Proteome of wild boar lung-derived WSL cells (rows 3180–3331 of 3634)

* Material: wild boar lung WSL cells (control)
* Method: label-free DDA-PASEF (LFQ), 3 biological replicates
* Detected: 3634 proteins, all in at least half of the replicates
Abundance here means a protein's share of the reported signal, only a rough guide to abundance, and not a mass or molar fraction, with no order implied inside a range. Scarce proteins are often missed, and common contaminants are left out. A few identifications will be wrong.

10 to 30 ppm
* ACTR10, Actin-related protein 10
* ENSSSCP00000000313, ENSSSCG00000000298 protein phosphatase 1 regulatory inhibitor subunit 1A - VGNC Symbol VGNC:91727
* ENSSSCP00000000736, ENSSSCG00000000690 myeloid leukemia factor 2 - VGNC Symbol VGNC:103302
* ENSSSCP00000000894, ENSSSCG00000000840 WASH complex subunit 4 - VGNC Symbol VGNC:94895
* ENSSSCP00000001032, ENSSSCG00000000964 lipase maturation factor 2 - VGNC Symbol VGNC:89758
* ENSSSCP00000001464, ENSSSCG00000001384 valyl-tRNA synthetase 2 mitochondrial - NCBI gene (formerly Entrezgene) 100144457
* ENSSSCP00000002051, ENSSSCG00000042572 IMP U3 small nucleolar ribonucleoprotein 3 - NCBI gene (formerly Entrezgene) 100151831
* ENSSSCP00000002233, ENSSSCG00000002042 OXA1L mitochondrial inner membrane protein - VGNC Symbol VGNC:91112
* ENSSSCP00000002923, ENSSSCG00000002708 transmembrane protein 231 - VGNC Symbol VGNC:98377
* ENSSSCP00000003346, ENSSSCG00000003090 nectin cell adhesion molecule 2 - VGNC Symbol VGNC:90662
* ENSSSCP00000003699, ENSSSCG00000003413 mechanistic target of rapamycin kinase - VGNC Symbol VGNC:90466
* ENSSSCP00000004051, ENSSSCG00000003743 polypeptide N-acetylgalactosaminyltransferase 1 - VGNC Symbol VGNC:97062
* ENSSSCP00000004449, ENSSSCG00000004114 RAB32 member RAS onco family - NCBI gene (formerly Entrezgene) 100144496
* ENSSSCP00000004562, ENSSSCG00000004224 HD domain containing 2 - VGNC Symbol VGNC:103105
* ENSSSCP00000005348, ENSSSCG00000004973 uveal autoantigen with coiled-coil domains and ankyrin repeats - VGNC Symbol VGNC:94625
* ENSSSCP00000005390, ENSSSCG00000005011 nuclear export mediator factor - VGNC Symbol VGNC:90685
* ENSSSCP00000005463, ENSSSCG00000005083 dehydrogenase/reductase 7 - VGNC Symbol VGNC:87283
* ENSSSCP00000006051, ENSSSCG00000005648 solute carrier family 27 member 4 - VGNC Symbol VGNC:93038
* ENSSSCP00000006354, ENSSSCG00000005943 ST3 beta-galactoside alpha-2 3-sialyltransferase 1 - VGNC Symbol VGNC:98863
* ENSSSCP00000007508, ENSSSCG00000007046 tRNA methyltransferase 6 - VGNC Symbol VGNC:95956
* ENSSSCP00000007539, ENSSSCG00000007077 ESF1 nucleolar pre-rRNA processing protein homolog - VGNC Symbol VGNC:95697
* ENSSSCP00000009078, ENSSSCG00000008513 baculoviral IAP repeat containing 6 - VGNC Symbol VGNC:97038
* ENSSSCP00000009094, ENSSSCG00000008529 yippee like 5 - VGNC Symbol VGNC:95039
* ENSSSCP00000009482, ENSSSCG00000008890 translation machinery associated 16 homolog - VGNC Symbol VGNC:94038
* ENSSSCP00000009576, ENSSSCG00000008974 SDA1 domain containing 1 - VGNC Symbol VGNC:98961
* ENSSSCP00000009660, ENSSSCG00000009052 zinc finger protein 330 - VGNC Symbol VGNC:98969
* ENSSSCP00000009988, ENSSSCG00000009358 exosome component 8 - VGNC Symbol VGNC:87844
* ENSSSCP00000010332, ENSSSCG00000009674 elongator acetyltransferase complex subunit 3 - VGNC Symbol VGNC:87664
* ENSSSCP00000010425, ENSSSCG00000009761 nuclear receptor corepressor 2 - VGNC Symbol VGNC:98148
* ENSSSCP00000010441, ENSSSCG00000009778 Rab interacting lysosomal protein like 2 - VGNC Symbol VGNC:92305
* ENSSSCP00000010590, ENSSSCG00000009924 ankyrin repeat domain 13A - VGNC Symbol VGNC:85324
* ENSSSCP00000010850, ENSSSCG00000010172 egl-9 family hypoxia inducible factor 1 - VGNC Symbol VGNC:87588
* ENSSSCP00000011124, ENSSSCG00000010435 multiple inositol-polyphosphate phosphatase 1 - VGNC Symbol VGNC:90233
* ENSSSCP00000011345, ENSSSCG00000010648 coiled-coil domain containing 186 - VGNC Symbol VGNC:86280
* ENSSSCP00000011463, ENSSSCG00000010753 clarin 3 - VGNC Symbol VGNC:86782
* ENSSSCP00000011681, ENSSSCG00000010954 of 1 Hsap:iron-sulfur cluster assembly 1 - HGNC:28660
* ENSSSCP00000012176, ENSSSCG00000011424 testis expressed 264 ER-phagy receptor - VGNC Symbol VGNC:93895
* ENSSSCP00000012260, ENSSSCG00000011504 EGF domain specific O-linked N-acetylglucosamine transferase - VGNC Symbol VGNC:87718
* ENSSSCP00000012300, ENSSSCG00000011542 THUMP domain containing 3 - VGNC Symbol VGNC:93972
* ENSSSCP00000012737, ENSSSCG00000011956 tRNA methyltransferase 10C mitochondrial RNase P subunit - HGNC:26022
* ENSSSCP00000012761, ENSSSCG00000011977 discoidin CUB and LCCL domain containing 2 - VGNC Symbol VGNC:87180
* ENSSSCP00000013172, ENSSSCG00000012377 kinesin family member 4A - HGNC:13339
* ENSSSCP00000014503, ENSSSCG00000013644 KRI1 homolog - VGNC Symbol VGNC:89574
* ENSSSCP00000014649, ENSSSCG00000013778 NADH:ubiquinone oxidoreductase subunit B7 - VGNC Symbol VGNC:90648
* ENSSSCP00000014873, ENSSSCG00000013988 iron-sulfur cluster assembly factor IBA57 - VGNC Symbol VGNC:89016
* ENSSSCP00000015903, ENSSSCG00000014980 cilia and flagella associated protein 300 - VGNC Symbol VGNC:86598
* ENSSSCP00000016660, ENSSSCG00000015720 bridging integrator 1 - VGNC Symbol VGNC:95475
* ENSSSCP00000016991, ENSSSCG00000016036 WD repeat domain 75 - VGNC Symbol VGNC:96100
* ENSSSCP00000017493, ENSSSCG00000016511 tetratricopeptide repeat domain 26 - VGNC Symbol VGNC:94541
* ENSSSCP00000017788, ENSSSCG00000016793 zinc finger protein 622 - VGNC Symbol VGNC:95277
* ENSSSCP00000018222, ENSSSCG00000017199 tripartite motif containing 47 - VGNC Symbol VGNC:94419
* ENSSSCP00000018441, ENSSSCG00000017401 ATPase H+ transporting V0 subunit a1 - VGNC Symbol VGNC:85663
* ENSSSCP00000018837, ENSSSCG00000017778 dehydrogenase/reductase 13 - VGNC Symbol VGNC:97965
* ENSSSCP00000019929, ENSSSCG00000022708 zinc finger protein 638 - VGNC Symbol VGNC:95281
* ENSSSCP00000020566, ENSSSCG00000026996 of 1 Hsap:ATP binding cassette subfamily C member 4 - HGNC:55
* ENSSSCP00000020686, ENSSSCG00000023495 PITH domain containing 1 - VGNC Symbol VGNC:91463
* ENSSSCP00000021782, ENSSSCG00000028889 VPS37B subunit of ESCRT-I - VGNC Symbol VGNC:94851
* ENSSSCP00000021825, ENSSSCG00000038404 serpin family B member 6 - HGNC:8950
* ENSSSCP00000022936, ENSSSCG00000017146 of 1 Hsap:ring finger protein 213 - HGNC:14539
* ENSSSCP00000025606, ENSSSCG00000029608 SEC62 homolog preprotein translocation factor - NCBI gene (formerly Entrezgene) 100125961
* ENSSSCP00000025785, ENSSSCG00000026705 nuclear VCP like - VGNC Symbol VGNC:96459
* ENSSSCP00000026684, ENSSSCG00000021161 CDC28 protein kinase regulatory subunit 2 - HGNC:2000
* ENSSSCP00000027061, ENSSSCG00000000884 apoptotic peptidase activating factor 1 - VGNC Symbol VGNC:85398
* ENSSSCP00000031490, ENSSSCG00000036027 taperin - VGNC Symbol VGNC:94351
* ENSSSCP00000033143, ENSSSCG00000028814 superoxide dismutase 3 - VGNC Symbol VGNC:93335
* ENSSSCP00000033825, ENSSSCG00000032942 death associated protein - HGNC:2672
* ENSSSCP00000034194, ENSSSCG00000014625 tripartite motif containing 3 - VGNC Symbol VGNC:94405
* ENSSSCP00000034999, ENSSSCG00000034129 mitochondrial ribosomal protein L33 - HGNC:14487
* ENSSSCP00000035509, ENSSSCG00000004403 cell division cycle 40 - VGNC Symbol VGNC:86452
* ENSSSCP00000036137, ENSSSCG00000007235 TPX2 microtubule nucleation factor - VGNC Symbol VGNC:95559
* ENSSSCP00000036422, ENSSSCG00000000031 malonyl-CoA-acyl carrier protein transacylase - VGNC Symbol VGNC:90062
* ENSSSCP00000036552, ENSSSCG00000034357 dystroglycan 1 - VGNC Symbol VGNC:87151
* ENSSSCP00000037623, ENSSSCG00000011081 BMI1 proto-onco polycomb ring finger - NCBI gene (formerly Entrezgene) 100520800
* ENSSSCP00000037891, ENSSSCG00000029697 family with sequence similarity 120B - VGNC Symbol VGNC:87895
* ENSSSCP00000038012, ENSSSCG00000035045 dedicator of cytokinesis 1 - VGNC Symbol VGNC:87390
* ENSSSCP00000038273, ENSSSCG00000002344 ribosomal oxygenase 1 - VGNC Symbol VGNC:92317
* ENSSSCP00000039311, ENSSSCG00000007830 RB binding protein 6 ubiquitin ligase - VGNC Symbol VGNC:92136
* ENSSSCP00000039751, ENSSSCG00000031103 TANK binding kinase 1 - VGNC Symbol VGNC:93787
* ENSSSCP00000039920, ENSSSCG00000011415 MAPK activated protein kinase 3 - VGNC Symbol VGNC:90012
* ENSSSCP00000039977, ENSSSCG00000005444 transmembrane protein 245 - HGNC:1363
* ENSSSCP00000040508, ENSSSCG00000033367 pleckstrin homology domain containing A2 - VGNC Symbol VGNC:95611
* ENSSSCP00000041132, ENSSSCG00000023231 RNA binding motif protein 22 - VGNC Symbol VGNC:92151
* ENSSSCP00000041934, ENSSSCG00000003738 microtubule associated protein RP/EB family member 2 - VGNC Symbol VGNC:98117
* ENSSSCP00000042734, ENSSSCG00000003512 eukaryotic translation initiation factor 4 gamma 3 - VGNC Symbol VGNC:87632
* ENSSSCP00000042797, ENSSSCG00000034810 penta-EF-hand domain containing 1 - VGNC Symbol VGNC:91305
* ENSSSCP00000044401, ENSSSCG00000011563 FA complementation group D2 - VGNC Symbol VGNC:88003
* ENSSSCP00000045158, ENSSSCG00000038383 dynein cytoplasmic 2 light intermediate chain 1 - VGNC Symbol VGNC:87499
* ENSSSCP00000045290, ENSSSCG00000039546 kinetochore associated 1 - VGNC Symbol VGNC:89559
* ENSSSCP00000045328, ENSSSCG00000032170 death associated protein kinase 3 - VGNC Symbol VGNC:87158
* ENSSSCP00000045719, ENSSSCG00000026110 SRSF protein kinase 2 - VGNC Symbol VGNC:93463
* ENSSSCP00000045999, ENSSSCG00000032003 descr. not available
* ENSSSCP00000046325, ENSSSCG00000039139 AKT serine/threonine kinase 1 - VGNC Symbol VGNC:96930
* ENSSSCP00000046511, ENSSSCG00000027846 ribosomal RNA processing 15 homolog - VGNC Symbol VGNC:96036
* ENSSSCP00000047552, ENSSSCG00000016604 WASP like actin nucleation promoting factor - VGNC Symbol VGNC:96604
* ENSSSCP00000049046, ENSSSCG00000034754 pleckstrin homology domain containing S1 - VGNC Symbol VGNC:91555
* ENSSSCP00000049186, ENSSSCG00000039466 scribble planar cell polarity protein - VGNC Symbol VGNC:98303
* ENSSSCP00000049228, ENSSSCG00000005288 TLE family member 4 transcriptional corepressor - VGNC Symbol VGNC:98372
* ENSSSCP00000049652, ENSSSCG00000028025 WD repeat domain 74 - VGNC Symbol VGNC:94940
* ENSSSCP00000050412, ENSSSCG00000023709 protein tyrosine phosphatase receptor type J - VGNC Symbol VGNC:91990
* ENSSSCP00000051197, ENSSSCG00000005715 proline rich coiled-coil 2B - VGNC Symbol VGNC:91866
* ENSSSCP00000051782, ENSSSCG00000033444 SPC24 component of NDC80 kinetochore complex - VGNC Symbol VGNC:93393
* ENSSSCP00000053317, ENSSSCG00000037558 YY1 transcription factor - HGNC:12856
* ENSSSCP00000054034, ENSSSCG00000039425 bisphosphoglycerate mutase - VGNC Symbol VGNC:85863
* ENSSSCP00000055202, ENSSSCG00000008470 THUMP domain containing 2 - VGNC Symbol VGNC:93971
* ENSSSCP00000055323, ENSSSCG00000040713 taxilin gamma - HGNC:18578
* ENSSSCP00000056113, ENSSSCG00000037905 integrin subunit beta 5 - VGNC Symbol VGNC:89244
* ENSSSCP00000057061, ENSSSCG00000000215 SWI/SNF related matrix associated actin dependent regulator of chromatin subfamily d member 1 - VGNC Symbol VGNC:93233
* ENSSSCP00000057140, ENSSSCG00000006625 regulatory factor X5 - VGNC Symbol VGNC:92246
* ENSSSCP00000057224, ENSSSCG00000009747 syntaxin 2 - VGNC Symbol VGNC:93590
* ENSSSCP00000057918, ENSSSCG00000007383 translocase of outer mitochondrial membrane 34 - VGNC Symbol VGNC:95647
* ENSSSCP00000058352, ENSSSCG00000034364 sperm antigen with calponin homology and coiled-coil domains 1 - VGNC Symbol VGNC:93398
* ENSSSCP00000058411, ENSSSCG00000032054 canopy FGF signaling regulator 4 - VGNC Symbol VGNC:86842
* ENSSSCP00000059462, ENSSSCG00000026063 dipeptidyl peptidase 9 - VGNC Symbol VGNC:87424
* ENSSSCP00000060297, ENSSSCG00000004485 CD109 molecule - VGNC Symbol VGNC:86388
* ENSSSCP00000060300, ENSSSCG00000012000 1 4-alpha-glucan branching enzyme 1 - VGNC Symbol VGNC:88374
* ENSSSCP00000060976, ENSSSCG00000001909 signaling receptor and transporter of retinol STRA6 - VGNC Symbol VGNC:93573
* ENSSSCP00000061128, ENSSSCG00000038222 CDK2 associated cullin domain 1 - VGNC Symbol VGNC:86132
* ENSSSCP00000061157, ENSSSCG00000025689 dishevelled segment polarity protein 2 - VGNC Symbol VGNC:87491
* ENSSSCP00000061499, ENSSSCG00000010471 kinesin family member 11 - VGNC Symbol VGNC:89452
* ENSSSCP00000061601, ENSSSCG00000001769 mortality factor 4 like 1 - VGNC Symbol VGNC:90306
* ENSSSCP00000062658, ENSSSCG00000011474 PX domain containing serine/threonine kinase like - VGNC Symbol VGNC:92015
* ENSSSCP00000062669, ENSSSCG00000037451 PTPRF interacting protein alpha 1 - VGNC Symbol VGNC:91691
* ENSSSCP00000063000, ENSSSCG00000027381 gamma-glutamyl carboxylase - VGNC Symbol VGNC:88435
* ENSSSCP00000063656, ENSSSCG00000003940 hydroxypyruvate isomerase (putative) - VGNC Symbol VGNC:97104
* ENSSSCP00000063764, ENSSSCG00000011770 DnaJ heat shock protein family (Hsp40) member C19 - NCBI gene (formerly Entrezgene) 100154656
* ENSSSCP00000063802, ENSSSCG00000011183 ATPase secretory pathway Ca2+ transporting 1 - VGNC Symbol VGNC:85652
* ENSSSCP00000064750, ENSSSCG00000032642 DEAD-box helicase 41 - VGNC Symbol VGNC:87221
* ENSSSCP00000065306, ENSSSCG00000040125 nucleolar protein 3 - HGNC:7869
* ENSSSCP00000065530, ENSSSCG00000046214 intraflagellar transport 22 - HGNC:21895
* ENSSSCP00000066093, ENSSSCG00000000087 TGF-beta activated kinase 1 (MAP3K7) binding protein 1 - NCBI gene (formerly Entrezgene) 100153785
* ENSSSCP00000066251, ENSSSCG00000013875 unconventional SNARE in the ER 1 - VGNC Symbol VGNC:94737
* ENSSSCP00000067525, ENSSSCG00000001520 LEM domain nuclear envelope protein 2 - VGNC Symbol VGNC:89678
* ENSSSCP00000068101, ENSSSCG00000010131 thioredoxin reductase 2 - VGNC Symbol VGNC:94613
* ENSSSCP00000068532, ENSSSCG00000027859 histone deacetylase 7 - VGNC Symbol VGNC:103286
* ENSSSCP00000068930, ENSSSCG00000004730 transmembrane protein 87A - VGNC Symbol VGNC:94212
* ENSSSCP00000069640, ENSSSCG00000036075 WASH complex subunit 3 - HGNC:24256
* ENSSSCP00000070087, ENSSSCG00000002281 farnesyltransferase CAAX box beta - NCBI gene (formerly Entrezgene) 100512293
* ENSSSCP00000070153, ENSSSCG00000027302 plakophilin 3 - VGNC Symbol VGNC:91487
* ENSSSCP00000070360, ENSSSCG00000004446 RWD domain containing 1 - HGNC:20993
* ENSSSCP00000071776, ENSSSCG00000008281 rhotekin - VGNC Symbol VGNC:92494
* ENSSSCP00000072287, ENSSSCG00000022230 CD9 molecule - VGNC Symbol VGNC:103224
* ENSSSCP00000072402, ENSSSCG00000022227 bromodomain containing 4 - VGNC Symbol VGNC:85873
* ENSSSCP00000072495, ENSSSCG00000029502 NAD(P)HX dehydratase - NCBI gene (formerly Entrezgene) 100153456
* ENSSSCP00000073389, ENSSSCG00000015492 aspartyl-tRNA synthetase 2 mitochondrial - VGNC Symbol VGNC:87160
* ENSSSCP00000073428, ENSSSCG00000034502 hexose-6-phosphate dehydrogenase/glucose 1-dehydrogenase - VGNC Symbol VGNC:88764
* ENSSSCP00000073873, ENSSSCG00000014146 RAS p21 protein activator 1 - VGNC Symbol VGNC:92101
* ENSSSCP00000074056, ENSSSCG00000023437 inositol 1 4 5-trisphosphate receptor type 1 - VGNC Symbol VGNC:89253
* ENSSSCP00000074090, ENSSSCG00000009881 2-5-oligoadenylate synthetase 2 - VGNC Symbol VGNC:91007
* ENSSSCP00000074213, ENSSSCG00000010460 ribonuclease P/MRP subunit p30 - VGNC Symbol VGNC:92433
* MRPS18B, Small ribosomal subunit protein mS40
* MT-ATP6, ATP synthase F(0) complex subunit a
* TFIP11, Tuftelin-interacting protein 11